# Glucosamine-6-phosphate isomerase (SAOUHSC_01987) in Staphylococcus aureus

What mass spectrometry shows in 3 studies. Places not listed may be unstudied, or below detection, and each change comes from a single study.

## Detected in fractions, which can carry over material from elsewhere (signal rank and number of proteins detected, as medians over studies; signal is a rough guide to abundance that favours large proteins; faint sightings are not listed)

- cultured cells, culture medium | rank 170 of 590 (1 study)

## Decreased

- monensin-resistant mutant 2 vs susceptible parent strain, in Staphylococcus aureus USA300 JE2 strains grown in Mueller-Hinton broth: 2.6× (n=2)
- monensin-resistant mutant 3 vs susceptible parent strain, in Staphylococcus aureus USA300 JE2 strains grown in Mueller-Hinton broth: 1.6× (n=2)
- monensin-resistant mutant 4 vs susceptible parent strain, in Staphylococcus aureus USA300 JE2 strains grown in Mueller-Hinton broth: 3× (n=2)

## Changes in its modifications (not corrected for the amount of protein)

- S162 phosphorylation (Q2FX90): stp deletion vs wild type, in Staphylococcus aureus cultures exposed to acidic DMEM: 2.2× lower (n=4)
- S162 phosphorylation (Q2FX90): acidic pH 5.5 vs pH 7.4, wild type, in Staphylococcus aureus NCTC 8325 cells: 1.9× lower (n=4)